== F3H Naringenin,2-oxoglutarate 3-dioxygenase in Vitis vinifera ==

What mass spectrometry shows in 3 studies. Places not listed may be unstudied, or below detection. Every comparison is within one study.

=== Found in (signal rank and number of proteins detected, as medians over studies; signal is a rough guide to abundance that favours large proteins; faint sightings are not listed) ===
  leaf petiole (Vitis vinifera with Grapevine red blotch virus) [rank 210 of 4000 (1 study)]
  berry skin (Vitis vinifera with Vitis berlandieri with Vitis riparia) [rank 110 of 1000 (1 study)]
  berry skin [rank 210 of 1000 (1 study)]
  leaf petiole [rank 440 of 3900 (1 study)]
  young leaf (Vitis vinifera with Grapevine red blotch virus) [rank 410 of 2400 (1 study)]
  leaf (Vitis vinifera with Grapevine red blotch virus) [rank 460 of 3000 (1 study)]
  young leaf [rank 640 of 2400 (1 study)]
  berry skin (Vitis vinifera with Vitis labrusca) [rank 500 of 820 (1 study)]
  leaf [rank 1000 of 2900 (1 study)]

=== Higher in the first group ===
  post-veraison vs veraison — berry mesocarp of Niagara Rosada grapevine — 2.8x (n=3)
  Grapevine red blotch virus infection vs non-infected — leaf petioles of field-grown Gamay grapevines — 2.2x (n=3)

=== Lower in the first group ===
  veraison vs pre-veraison — berry mesocarp of Niagara Rosada grapevine — 100x (n=3)
  post-veraison vs pre-veraison — berry mesocarp of Niagara Rosada grapevine — 38x (n=3)